## Dual FKBP12 and BRD4 degradation before a1dj treatment in human MV4-11 leukemia cells

Human MV4-11 acute myeloid leukemia cells were pretreated for 5 hours with both PROTAC 5a1 (targeting FKBP12) and PROTAC 43 (targeting BRD4), at 100 nM each, or with DMSO. They were then exposed to 10 nM a1dj for 2 hours. a1dj is a bifunctional compound that bridges FKBP12 and BRD4.

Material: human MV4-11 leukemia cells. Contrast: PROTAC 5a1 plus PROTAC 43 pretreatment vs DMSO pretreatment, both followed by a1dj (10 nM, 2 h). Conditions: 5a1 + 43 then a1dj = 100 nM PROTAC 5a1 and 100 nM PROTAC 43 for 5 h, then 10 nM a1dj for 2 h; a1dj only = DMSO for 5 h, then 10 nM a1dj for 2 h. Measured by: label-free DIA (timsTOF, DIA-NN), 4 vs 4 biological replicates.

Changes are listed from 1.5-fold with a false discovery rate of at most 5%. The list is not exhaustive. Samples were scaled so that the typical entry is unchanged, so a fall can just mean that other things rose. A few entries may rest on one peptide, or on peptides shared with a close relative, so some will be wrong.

Of 6659 proteins compared, 4 were higher and 12 lower in “5a1 + 43 then a1dj” than in “a1dj only”.

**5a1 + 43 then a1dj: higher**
- Cellular tumor antigen p53 (TP53) [3.8-fold, 4/4 agree, q=0.0002]
- Prothymosin alpha (PTMA) [1.9-fold, 4/4 agree, q=0.007]
- Complement component 1 Q subcomponent-binding protein, mitochondrial (C1QBP) [1.7-fold, 4/4 agree, q=0.02]
- Translocon-associated protein subunit gamma (SSR3) [1.5-fold, 4/4 agree, q=0.006]

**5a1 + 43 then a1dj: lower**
- Bromodomain-containing protein 4 (BRD4) [6.7-fold, 4/4 agree, q=0.0001]
- Peptidyl-prolyl cis-trans isomerase FKBP1A (FKBP1A) [6.3-fold, 4/4 agree, q=0.0001]
- UAP56-interacting factor (FYTTD1) [2.8-fold, 4/4 agree, q=0.0003]
- Gametogenetin-binding protein 2 (GGNBP2) [2.6-fold, 4/4 agree, q=0.03]
- Leukocyte receptor cluster member 1 (LENG1) [2.3-fold, 4/4 agree, q=0.006]
- TRPM8 channel-associated factor 1 (TCAF1) [1.8-fold, 4/4 agree, q=0.03]
- Protein zer-1 homolog (ZER1) [1.8-fold, 4/4 agree, q=0.04]
- Ribosome biogenesis protein NSA2 homolog (NSA2) [1.7-fold, 4/4 agree, q=0.004]
- Serine/threonine-protein kinase PLK1 (PLK1) [1.7-fold, 4/4 agree, q=0.02]
- DNA-directed RNA polymerase II subunit RPB1 (POLR2A) [1.6-fold, 4/4 agree, q=0.0001]
- Chromatin target of PRMT1 protein (CHTOP) [1.5-fold, 4/4 agree, q=0.03]
- RNA-binding protein 5 (RBM5) [1.5-fold, 4/4 agree, q=0.003]

BRD4 and FKBP1A each fall more than sixfold, and p53 rises almost fourfold. PLK1, RNA polymerase II and a few RNA-processing proteins decrease modestly.